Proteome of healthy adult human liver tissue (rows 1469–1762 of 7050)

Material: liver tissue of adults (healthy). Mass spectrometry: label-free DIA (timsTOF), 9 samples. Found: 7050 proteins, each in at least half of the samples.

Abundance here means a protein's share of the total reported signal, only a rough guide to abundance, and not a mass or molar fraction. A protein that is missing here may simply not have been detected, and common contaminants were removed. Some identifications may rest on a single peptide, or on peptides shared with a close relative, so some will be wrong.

| rank | gene | description | abundance (ppm) | seen in |
| --- | --- | --- | --- | --- |
| 1469 | SYNCRIP | Heterogeneous nuclear ribonucleoprotein Q | 89 | 9/9 |
| 1470 | TMEM167A | Protein kish-A | 89 | 9/9 |
| 1471 | ATOX1 | Copper transport protein ATOX1 | 89 | 9/9 |
| 1472 | SDHC | Succinate dehydrogenase cytochrome b560 subunit, mitochondrial | 89 | 9/9 |
| 1473 | MRPL46 | Large ribosomal subunit protein mL46 | 89 | 9/9 |
| 1474 | NDUFA7 | NADH dehydrogenase [ubiquinone] 1 alpha subcomplex subunit 7 | 89 | 9/9 |
| 1475 | PPL | Periplakin | 89 | 9/9 |
| 1476 | RPS24 | Small ribosomal subunit protein eS24 | 89 | 9/9 |
| 1477 | SNRPE | Small nuclear ribonucleoprotein E | 89 | 9/9 |
| 1478 | DDB1 | DNA damage-binding protein 1 | 89 | 9/9 |
| 1479 | TUBA8 | Tubulin alpha-8 chain | 89 | 9/9 |
| 1480 | NSF | Vesicle-fusing ATPase | 88 | 9/9 |
| 1481 | IARS1 | Isoleucine--tRNA ligase, cytoplasmic | 88 | 9/9 |
| 1482 | NT5E | 5'-nucleotidase | 88 | 9/9 |
| 1483 | SRSF9 | Serine/arginine-rich splicing factor 9 | 88 | 9/9 |
| 1484 | LPA | Apolipoprotein(a) | 88 | 9/9 |
| 1485 | RAB2A | Ras-related protein Rab-2A | 88 | 9/9 |
| 1486 | AFM | Afamin | 88 | 9/9 |
| 1487 | STK25 | Serine/threonine-protein kinase 25 | 87 | 9/9 |
| 1488 | SAMHD1 | Deoxynucleoside triphosphate triphosphohydrolase SAMHD1 | 87 | 9/9 |
| 1489 | NYAP1 | Neuronal tyrosine-phosphorylated phosphoinositide-3-kinase adapter 1 | 87 | 9/9 |
| 1490 | STAM | Signal transducing adapter molecule 1 | 87 | 9/9 |
| 1491 | PAPSS2 | Bifunctional 3'-phosphoadenosine 5'-phosphosulfate synthase 2 | 87 | 9/9 |
| 1492 | LAMTOR1 | Ragulator complex protein LAMTOR1 | 87 | 9/9 |
| 1493 | PTGR2 | Prostaglandin reductase 2 | 87 | 9/9 |
| 1494 | ENPP1 | Ectonucleotide pyrophosphatase/phosphodiesterase family member 1 | 87 | 9/9 |
| 1495 | PHYHD1 | Phytanoyl-CoA dioxygenase domain-containing protein 1 | 87 | 9/9 |
| 1496 | IGHV3-7 | Immunoglobulin heavy variable 3-7 | 87 | 9/9 |
| 1497 | EIF2S2 | Eukaryotic translation initiation factor 2 subunit 2 | 86 | 9/9 |
| 1498 | GPX4 | Phospholipid hydroperoxide glutathione peroxidase GPX4 | 86 | 9/9 |
| 1499 | ASPG | 60 kDa lysophospholipase | 86 | 9/9 |
| 1500 | EDF1 | Endothelial differentiation-related factor 1 | 86 | 9/9 |
| 1501 | PARP4 | Protein mono-ADP-ribosyltransferase PARP4 | 86 | 9/9 |
| 1502 | HNRNPUL1 | Heterogeneous nuclear ribonucleoprotein U-like protein 1 | 86 | 9/9 |
| 1503 | IGHM | Immunoglobulin heavy constant mu | 86 | 9/9 |
| 1504 | FERMT2 | Fermitin family homolog 2 | 86 | 9/9 |
| 1505 | ARL6IP4 | ADP-ribosylation factor-like protein 6-interacting protein 4 | 86 | 9/9 |
| 1506 | DNAJB1 | DnaJ homolog subfamily B member 1 | 86 | 9/9 |
| 1507 | NDUFB3 | NADH dehydrogenase [ubiquinone] 1 beta subcomplex subunit 3 | 86 | 9/9 |
| 1508 | ACBD5 | Acyl-CoA-binding domain-containing protein 5 | 86 | 9/9 |
| 1509 | CPOX | Oxygen-dependent coproporphyrinogen-III oxidase, mitochondrial | 86 | 9/9 |
| 1510 | NT5DC1 | 5'-nucleotidase domain-containing protein 1 | 86 | 9/9 |
| 1511 | FAM114A1 | Protein NOXP20 | 86 | 9/9 |
| 1512 | TMEM126A | Transmembrane protein 126A | 86 | 9/9 |
| 1513 | PRPF40A | Pre-mRNA-processing factor 40 homolog A | 86 | 9/9 |
| 1514 | CTNNA2 | Catenin alpha-2 | 85 | 9/9 |
| 1515 | CMC2 | COX assembly mitochondrial protein 2 homolog | 85 | 9/9 |
| 1516 | LIPA | Lysosomal acid lipase/cholesteryl ester hydrolase | 85 | 9/9 |
| 1517 | OPLAH | 5-oxoprolinase | 85 | 9/9 |
| 1518 | PYM1 | Partner of Y14 and mago | 85 | 9/9 |
| 1519 | ARPC5L | Actin-related protein 2/3 complex subunit 5-like protein | 85 | 9/9 |
| 1520 | COX6A1 | Cytochrome c oxidase subunit 6A1, mitochondrial | 85 | 9/9 |
| 1521 | FSCN1 | Fascin | 85 | 9/9 |
| 1522 | TTN | Titin | 85 | 9/9 |
| 1523 | SCLY | Selenocysteine lyase | 85 | 9/9 |
| 1524 | HARS1 | Histidine--tRNA ligase, cytoplasmic | 85 | 9/9 |
| 1525 | RPL18A | Large ribosomal subunit protein eL20 | 85 | 9/9 |
| 1526 | PABPN1/BCL2L2 | Polyadenylate-binding protein 2 | 84 | 9/9 |
| 1527 | DARS2 | Aspartate--tRNA ligase, mitochondrial | 84 | 9/9 |
| 1528 | SLC15A3 | Solute carrier family 15 member 3 | 84 | 9/9 |
| 1529 | RYR2 | Ryanodine receptor 2 | 84 | 9/9 |
| 1530 | UBE2V2 | Ubiquitin-conjugating enzyme E2 variant 2 | 84 | 9/9 |
| 1531 | LRP1 | Prolow-density lipoprotein receptor-related protein 1 | 84 | 9/9 |
| 1532 | SDF2L1 | Stromal cell-derived factor 2-like protein 1 | 84 | 9/9 |
| 1533 | LZIC | Protein LZIC | 84 | 9/9 |
| 1534 | CASP10 | Caspase-10 | 84 | 9/9 |
| 1535 | ACMSD | 2-amino-3-carboxymuconate-6-semialdehyde decarboxylase | 84 | 9/9 |
| 1536 | EPS15 | Epidermal growth factor receptor substrate 15 | 83 | 9/9 |
| 1537 | RPL30 | Large ribosomal subunit protein eL30 | 83 | 9/9 |
| 1538 | FKBP5 | Peptidyl-prolyl cis-trans isomerase FKBP5 | 83 | 9/9 |
| 1539 | PACSIN2 | Protein kinase C and casein kinase substrate in neurons protein 2 | 83 | 9/9 |
| 1540 | CNPY3 | Protein canopy homolog 3 | 83 | 9/9 |
| 1541 | PTRHD1 | Putative peptidyl-tRNA hydrolase PTRHD1 | 83 | 9/9 |
| 1542 | COX19 | Cytochrome c oxidase assembly protein COX19 | 83 | 9/9 |
| 1543 | HDGFL2 | Hepatoma-derived growth factor-related protein 2 | 83 | 9/9 |
| 1544 | PNKP | Bifunctional polynucleotide phosphatase/kinase | 83 | 9/9 |
| 1545 | BIN1 | Myc box-dependent-interacting protein 1 | 83 | 9/9 |
| 1546 | OXSR1 | Serine/threonine-protein kinase OSR1 | 83 | 9/9 |
| 1547 | DEK | Protein DEK | 83 | 9/9 |
| 1548 | COA3 | Cytochrome c oxidase assembly factor 3 homolog, mitochondrial | 83 | 9/9 |
| 1549 | CCDC47 | PAT complex subunit CCDC47 | 83 | 9/9 |
| 1550 | PTGFRN | Prostaglandin F2 receptor negative regulator | 83 | 9/9 |
| 1551 | CAPRIN1 | Caprin-1 | 82 | 9/9 |
| 1552 | PSMD7 | 26S proteasome non-ATPase regulatory subunit 7 | 82 | 9/9 |
| 1553 | TMOD3 | Tropomodulin-3 | 82 | 9/9 |
| 1554 | H1-3 | Histone H1.3 | 82 | 9/9 |
| 1555 | ABCC8 | ATP-binding cassette sub-family C member 8 | 82 | 9/9 |
| 1556 | EPB41 | Protein 4.1 | 82 | 9/9 |
| 1557 | H3BNC9 | Cytoplasmic polyadenylation element-binding protein 1 | 82 | 9/9 |
| 1558 | ATP6V1E1 | V-type proton ATPase subunit E 1 | 81 | 9/9 |
| 1559 | FKBP11 | Peptidyl-prolyl cis-trans isomerase FKBP11 | 81 | 9/9 |
| 1560 | H1-5 | Histone H1.5 | 81 | 9/9 |
| 1561 | LANCL1 | Glutathione S-transferase LANCL1 | 81 | 9/9 |
| 1562 | HSPA6 | Heat shock 70 kDa protein 6 | 81 | 9/9 |
| 1563 | PFKFB1 | 6-phosphofructo-2-kinase/fructose-2,6-bisphosphatase 1 | 81 | 9/9 |
| 1564 | RTCB | RNA-splicing ligase RtcB homolog | 81 | 9/9 |
| 1565 | ADIRF | Adipogenesis regulatory factor | 81 | 9/9 |
| 1566 | NFU1 | NFU1 iron-sulfur cluster scaffold homolog, mitochondrial | 81 | 9/9 |
| 1567 | PZP | Pregnancy zone protein | 81 | 9/9 |
| 1568 | ITIH1 | Inter-alpha-trypsin inhibitor heavy chain H1 | 81 | 9/9 |
| 1569 | OGDHL | 2-oxoglutarate dehydrogenase-like, mitochondrial | 81 | 9/9 |
| 1570 | PRPS1 | Ribose-phosphate pyrophosphokinase 1 | 81 | 9/9 |
| 1571 | CYB5R1 | NADH-cytochrome b5 reductase 1 | 81 | 9/9 |
| 1572 | DDX19B | ATP-dependent RNA helicase DDX19B | 81 | 9/9 |
| 1573 | TSFM | Elongation factor Ts, mitochondrial | 81 | 9/9 |
| 1574 | SLC25A22 | Mitochondrial glutamate carrier 1 | 81 | 9/9 |
| 1575 | PRKAB2 | 5'-AMP-activated protein kinase subunit beta-2 | 81 | 9/9 |
| 1576 | QARS1 | Glutamine--tRNA ligase | 81 | 9/9 |
| 1577 | USP14 | Ubiquitin carboxyl-terminal hydrolase 14 | 80 | 9/9 |
| 1578 | PBXIP1 | Pre-B-cell leukemia transcription factor-interacting protein 1 | 80 | 9/9 |
| 1579 | FLOT2 | Flotillin-2 | 80 | 9/9 |
| 1580 | SERPINF1 | Pigment epithelium-derived factor | 80 | 9/9 |
| 1581 | MTAP | S-methyl-5'-thioadenosine phosphorylase | 80 | 9/9 |
| 1582 | CD2AP | CD2-associated protein | 80 | 9/9 |
| 1583 | LIN7A | Protein lin-7 homolog A | 80 | 9/9 |
| 1584 | TTPA | Alpha-tocopherol transfer protein | 80 | 9/9 |
| 1585 | ATP6V1A | V-type proton ATPase catalytic subunit A | 80 | 9/9 |
| 1586 | ATG3 | Ubiquitin-like-conjugating enzyme ATG3 | 80 | 9/9 |
| 1587 | EIF3K | Eukaryotic translation initiation factor 3 subunit K | 80 | 9/9 |
| 1588 | MACF1 | Microtubule actin crosslinking factor 1 | 80 | 9/9 |
| 1589 | SRSF6 | Serine/arginine-rich splicing factor 6 | 80 | 9/9 |
| 1590 | NAPG | Gamma-soluble NSF attachment protein | 80 | 9/9 |
| 1591 | TRA2B | Transformer-2 protein homolog beta | 80 | 9/9 |
| 1592 | RAB21 | Ras-related protein Rab-21 | 79 | 9/9 |
| 1593 | EPRS1 | Bifunctional glutamate/proline--tRNA ligase | 79 | 9/9 |
| 1594 | CYP2B6 | Cytochrome P450 2B6 | 79 | 9/9 |
| 1595 | SLC38A4 | Sodium-coupled neutral amino acid transporter 4 | 79 | 9/9 |
| 1596 | SLC46A3 | Lysosomal proton-coupled steroid conjugate and bile acid symporter SLC46A3 | 79 | 9/9 |
| 1597 | COTL1 | Coactosin-like protein | 79 | 9/9 |
| 1598 | KNTC1 | Kinetochore-associated protein 1 | 79 | 6/9 |
| 1599 | UGT1A3 | UDP-glucuronosyltransferase 1A3 | 79 | 9/9 |
| 1600 | SNU13 | NHP2-like protein 1 | 79 | 9/9 |
| 1601 | SRPRA | Signal recognition particle receptor subunit alpha | 79 | 9/9 |
| 1602 | ENOPH1 | Enolase-phosphatase E1 | 79 | 9/9 |
| 1603 | TSN | Translin | 79 | 9/9 |
| 1604 | GSDMD | Gasdermin-D | 78 | 9/9 |
| 1605 | HSPA4 | Heat shock 70 kDa protein 4 | 78 | 9/9 |
| 1606 | ASPH | Aspartyl/asparaginyl beta-hydroxylase | 78 | 9/9 |
| 1607 | PSMD3 | 26S proteasome non-ATPase regulatory subunit 3 | 78 | 9/9 |
| 1608 | DNAJA2 | DnaJ homolog subfamily A member 2 | 78 | 9/9 |
| 1609 | LMO7 | LIM domain only protein 7 | 78 | 9/9 |
| 1610 | ABCC6 | ATP-binding cassette sub-family C member 6 | 77 | 9/9 |
| 1611 | HNRNPA0 | Heterogeneous nuclear ribonucleoprotein A0 | 77 | 9/9 |
| 1612 | SLC35B1 | Solute carrier family 35 member B1 | 77 | 9/9 |
| 1613 | LGMN | Legumain | 77 | 9/9 |
| 1614 | SAR1A | Small COPII coat GTPase SAR1A | 77 | 9/9 |
| 1615 | CLEC3B | Tetranectin | 77 | 9/9 |
| 1616 | SERPIND1 | Heparin cofactor 2 | 77 | 9/9 |
| 1617 | TBC1D13 | TBC1 domain family member 13 | 77 | 9/9 |
| 1618 | IQGAP1 | Ras GTPase-activating-like protein IQGAP1 | 77 | 9/9 |
| 1619 | BCAN | Brevican core protein | 77 | 9/9 |
| 1620 | AP2M1 | AP-2 complex subunit mu | 77 | 9/9 |
| 1621 | UQCR10 | Cytochrome b-c1 complex subunit 9 | 77 | 9/9 |
| 1622 | IAH1 | Isoamyl acetate-hydrolyzing esterase 1 homolog | 76 | 9/9 |
| 1623 | RHOB | Rho-related GTP-binding protein RhoB | 76 | 9/9 |
| 1624 | LPP | Lipoma-preferred partner | 76 | 9/9 |
| 1625 | RCSD1 | CapZ-interacting protein | 76 | 9/9 |
| 1626 | ADSL | Adenylosuccinate lyase | 76 | 9/9 |
| 1627 | STAU1 | Double-stranded RNA-binding protein Staufen homolog 1 | 76 | 9/9 |
| 1628 | ITPR2 | Inositol 1,4,5-trisphosphate-gated calcium channel ITPR2 | 76 | 9/9 |
| 1629 | COL4A2 | Collagen alpha-2(IV) chain | 76 | 9/9 |
| 1630 | IDE | Insulin-degrading enzyme | 76 | 9/9 |
| 1631 | STARD5 | StAR-related lipid transfer protein 5 | 76 | 9/9 |
| 1632 | SVIL | Supervillin | 76 | 9/9 |
| 1633 | CAMP | Cathelicidin antimicrobial peptide | 76 | 9/9 |
| 1634 | CD14 | Monocyte differentiation antigen CD14 | 76 | 9/9 |
| 1635 | PPP3CA | Protein phosphatase 3 catalytic subunit alpha | 76 | 9/9 |
| 1636 | UPF1 | Regulator of nonsense transcripts 1 | 76 | 9/9 |
| 1637 | AAMDC | Mth938 domain-containing protein | 76 | 9/9 |
| 1638 | PDGFRB | Platelet-derived growth factor receptor beta | 76 | 9/9 |
| 1639 | RUVBL1 | RuvB-like 1 | 76 | 9/9 |
| 1640 | TARDBP | TAR DNA-binding protein 43 | 76 | 9/9 |
| 1641 | ATP5F1E/ATP5F1EP2 | ATP synthase F(1) complex subunit epsilon, mitochondrial | 76 | 9/9 |
| 1642 | RUFY2 | RUN and FYVE domain-containing protein 2 | 76 | 9/9 |
| 1643 | ATL3 | Atlastin-3 | 76 | 9/9 |
| 1644 | GGCT | Gamma-glutamylcyclotransferase | 75 | 9/9 |
| 1645 | LGALS3BP | Galectin-3-binding protein | 75 | 9/9 |
| 1646 | IRGQ | Immunity-related GTPase family Q protein | 75 | 9/9 |
| 1647 | NPLOC4 | Nuclear protein localization protein 4 homolog | 75 | 9/9 |
| 1648 | RNPEPL1 | Aminopeptidase RNPEPL1 | 75 | 9/9 |
| 1649 | FN3KRP | Ketosamine-3-kinase | 75 | 9/9 |
| 1650 | SULT1B1 | Sulfotransferase 1B1 | 75 | 9/9 |
| 1651 | RAB5B | Ras-related protein Rab-5B | 75 | 9/9 |
| 1652 | ARHGAP24 | Rho GTPase-activating protein 24 | 75 | 9/9 |
| 1653 | TJP2 | Tight junction protein 2 | 75 | 9/9 |
| 1654 | RBBP7 | Histone-binding protein RBBP7 | 75 | 9/9 |
| 1655 | A0A8Q3SIA1 | Complement factor H | 75 | 9/9 |
| 1656 | VPS25 | Vacuolar protein-sorting-associated protein 25 | 75 | 9/9 |
| 1657 | LPCAT3 | Lysophospholipid acyltransferase 5 | 75 | 9/9 |
| 1658 | EHD2 | EH domain-containing protein 2 | 75 | 9/9 |
| 1659 | F2 | Prothrombin | 75 | 9/9 |
| 1660 | UBE2D3/UBE2D2 | Ubiquitin-conjugating enzyme E2 D3 | 74 | 9/9 |
| 1661 | CIAPIN1 | Anamorsin | 74 | 9/9 |
| 1662 | PRRC1 | Protein PRRC1 | 74 | 9/9 |
| 1663 | DNASE2 | Deoxyribonuclease-2-alpha | 74 | 9/9 |
| 1664 | EIF3J | Eukaryotic translation initiation factor 3 subunit J | 74 | 9/9 |
| 1665 | ACAD9 | Complex I assembly factor ACAD9, mitochondrial | 74 | 9/9 |
| 1666 | PDHA1 | Pyruvate dehydrogenase E1 component subunit alpha, somatic form, mitochondrial | 74 | 9/9 |
| 1667 | HCLS1 | Hematopoietic lineage cell-specific protein | 74 | 9/9 |
| 1668 | ACADL | Long-chain specific acyl-CoA dehydrogenase, mitochondrial | 74 | 9/9 |
| 1669 | FBLN5 | Fibulin-5 | 74 | 9/9 |
| 1670 | EIF2S1 | Eukaryotic translation initiation factor 2 subunit 1 | 74 | 9/9 |
| 1671 | HM13 | Signal peptide peptidase | 74 | 9/9 |
| 1672 | SRSF5 | Serine/arginine-rich splicing factor 5 | 74 | 9/9 |
| 1673 | RBM14 | RNA-binding protein 14 | 74 | 9/9 |
| 1674 | NDUFB7 | NADH dehydrogenase [ubiquinone] 1 beta subcomplex subunit 7 | 74 | 9/9 |
| 1675 | PIP4K2C | Phosphatidylinositol 5-phosphate 4-kinase type-2 gamma | 74 | 9/9 |
| 1676 | SRRT | Serrate RNA effector molecule homolog | 73 | 9/9 |
| 1677 | IGHV3-72 | Immunoglobulin heavy variable 3-72 | 73 | 9/9 |
| 1678 | DPP4 | Dipeptidyl peptidase 4 | 73 | 9/9 |
| 1679 | ABCA6 | ATP-binding cassette sub-family A member 6 | 73 | 9/9 |
| 1680 | DPM1 | Dolichol-phosphate mannosyltransferase subunit 1 | 73 | 9/9 |
| 1681 | UROD | Uroporphyrinogen decarboxylase | 73 | 9/9 |
| 1682 | SMAP2 | Stromal membrane-associated protein 2 | 73 | 9/9 |
| 1683 | NPC2 | NPC intracellular cholesterol transporter 2 | 73 | 9/9 |
| 1684 | CSK | Tyrosine-protein kinase CSK | 73 | 9/9 |
| 1685 | UFM1 | Ubiquitin-fold modifier 1 | 73 | 9/9 |
| 1686 | PRODH2 | Hydroxyproline dehydrogenase | 72 | 9/9 |
| 1687 | CAVIN1 | Caveolae-associated protein 1 | 72 | 9/9 |
| 1688 | CLDN1 | Claudin-1 | 72 | 9/9 |
| 1689 | EIF4A2 | Eukaryotic initiation factor 4A-II | 72 | 9/9 |
| 1690 | MESD | LRP chaperone MESD | 72 | 9/9 |
| 1691 | NDRG1 | Protein NDRG1 | 72 | 9/9 |
| 1692 | OGN | Mimecan | 72 | 9/9 |
| 1693 | UCHL5 | Ubiquitin carboxyl-terminal hydrolase isozyme L5 | 72 | 9/9 |
| 1694 | UBE2M | NEDD8-conjugating enzyme Ubc12 | 72 | 9/9 |
| 1695 | C8A | Complement component C8 alpha chain | 72 | 9/9 |
| 1696 | ZFYVE19 | Abscission/NoCut checkpoint regulator | 72 | 9/9 |
| 1697 | GNB1 | Guanine nucleotide-binding protein G(I)/G(S)/G(T) subunit beta-1 | 72 | 9/9 |
| 1698 | RAB1C | Putative Ras-related protein Rab-1C | 71 | 9/9 |
| 1699 | EI24 | Etoposide-induced protein 2.4 homolog | 71 | 9/9 |
| 1700 | TMEM53 | Transmembrane protein 53 | 71 | 9/9 |
| 1701 | RPL35 | Large ribosomal subunit protein uL29 | 71 | 9/9 |
| 1702 | GGCX | Vitamin K-dependent gamma-carboxylase | 71 | 9/9 |
| 1703 | ADHFE1 | Hydroxyacid-oxoacid transhydrogenase, mitochondrial | 71 | 9/9 |
| 1704 | PDZK1 | Na(+)/H(+) exchange regulatory cofactor NHE-RF3 | 71 | 9/9 |
| 1705 | GFM1 | Elongation factor G, mitochondrial | 71 | 9/9 |
| 1706 | DDI2 | Protein DDI1 homolog 2 | 71 | 9/9 |
| 1707 | OPA1 | Dynamin-like GTPase OPA1, mitochondrial | 71 | 9/9 |
| 1708 | TTLL12 | Tubulin--tyrosine ligase-like protein 12 | 71 | 9/9 |
| 1709 | LNPK | Endoplasmic reticulum junction formation protein lunapark | 71 | 9/9 |
| 1710 | NDUFB6 | NADH dehydrogenase [ubiquinone] 1 beta subcomplex subunit 6 | 71 | 9/9 |
| 1711 | HNRNPUL2 | Heterogeneous nuclear ribonucleoprotein U-like protein 2 | 71 | 9/9 |
| 1712 | SERPINB1 | Leukocyte elastase inhibitor | 71 | 9/9 |
| 1713 | RNASE2 | Non-secretory ribonuclease | 71 | 9/9 |
| 1714 | CXADR | Coxsackievirus and adenovirus receptor | 71 | 9/9 |
| 1715 | VWA8 | von Willebrand factor A domain-containing protein 8 | 71 | 9/9 |
| 1716 | FUNDC2 | FUN14 domain-containing protein 2 | 71 | 9/9 |
| 1717 | ELAVL1 | ELAV-like protein 1 | 71 | 9/9 |
| 1718 | SRC | Proto-oncogene tyrosine-protein kinase Src | 70 | 9/9 |
| 1719 | ANK3 | Ankyrin-3 | 70 | 9/9 |
| 1720 | DCTN3 | Dynactin subunit 3 | 70 | 9/9 |
| 1721 | COPZ1 | Coatomer subunit zeta-1 | 70 | 9/9 |
| 1722 | ITGA5 | Integrin alpha-5 | 70 | 9/9 |
| 1723 | CORO1A | Coronin-1A | 70 | 9/9 |
| 1724 | CYRIB | CYFIP-related Rac1 interactor B | 70 | 9/9 |
| 1725 | CLMN | Calmin | 70 | 9/9 |
| 1726 | DMTN | Dematin | 70 | 9/9 |
| 1727 | NACA | Nascent polypeptide-associated complex subunit alpha, muscle-specific form | 70 | 9/9 |
| 1728 | CD47 | Leukocyte surface antigen CD47 | 70 | 9/9 |
| 1729 | SIRT5 | NAD-dependent protein deacylase sirtuin-5, mitochondrial | 70 | 9/9 |
| 1730 | RPL32 | Large ribosomal subunit protein eL32 | 70 | 9/9 |
| 1731 | SNX9 | Sorting nexin-9 | 70 | 9/9 |
| 1732 | H1-4 | Histone H1.4 | 70 | 9/9 |
| 1733 | PSMB3 | Proteasome subunit beta type-3 | 70 | 9/9 |
| 1734 | SSR3 | Translocon-associated protein subunit gamma | 70 | 9/9 |
| 1735 | ACTG2 | Actin, gamma-enteric smooth muscle | 69 | 9/9 |
| 1736 | CRYM | Ketimine reductase mu-crystallin | 69 | 9/9 |
| 1737 | SZT2 | KICSTOR complex protein SZT2 | 69 | 8/9 |
| 1738 | C4BPA | C4b-binding protein alpha chain | 69 | 9/9 |
| 1739 | PPP1R37 | Protein phosphatase 1 regulatory subunit 37 | 69 | 9/9 |
| 1740 | FN3K | Fructosamine-3-kinase | 69 | 9/9 |
| 1741 | PYCARD | Apoptosis-associated speck-like protein containing a CARD | 69 | 9/9 |
| 1742 | NARS1 | Asparagine--tRNA ligase, cytoplasmic | 69 | 9/9 |
| 1743 | HMGCS1 | Hydroxymethylglutaryl-CoA synthase, cytoplasmic | 69 | 9/9 |
| 1744 | RPA3 | Replication protein A 14 kDa subunit | 69 | 9/9 |
| 1745 | MOCS2 | Molybdopterin synthase sulfur carrier subunit | 69 | 9/9 |
| 1746 | DDX3X | ATP-dependent RNA helicase DDX3X | 69 | 9/9 |
| 1747 | RBBP9 | Serine hydrolase RBBP9 | 69 | 9/9 |
| 1748 | RPL21 | Large ribosomal subunit protein eL21 | 69 | 9/9 |
| 1749 | TMEM43 | Transmembrane protein 43 | 69 | 9/9 |
| 1750 | HIP1R | Huntingtin-interacting protein 1-related protein | 68 | 9/9 |
| 1751 | ABCB11 | Bile salt export pump | 68 | 9/9 |
| 1752 | SYPL1 | Synaptophysin-like protein 1 | 68 | 9/9 |
| 1753 | GORASP2 | Golgi reassembly-stacking protein 2 | 68 | 9/9 |
| 1754 | NAGS | N-acetylglutamate synthase, mitochondrial | 68 | 9/9 |
| 1755 | NDUFC2 | NADH dehydrogenase [ubiquinone] 1 subunit C2 | 68 | 9/9 |
| 1756 | QKI | KH domain-containing RNA-binding protein QKI | 68 | 9/9 |
| 1757 | DMD | Dystrophin | 68 | 9/9 |
| 1758 | TMSB4X | Thymosin beta-4 | 68 | 9/9 |
| 1759 | UBA6 | Ubiquitin-like modifier-activating enzyme 6 | 68 | 9/9 |
| 1760 | LIMA1 | LIM domain and actin-binding protein 1 | 67 | 9/9 |
| 1761 | LRP2 | Low-density lipoprotein receptor-related protein 2 | 67 | 8/9 |
| 1762 | B4E1Z4 | Complement C2 | 67 | 9/9 |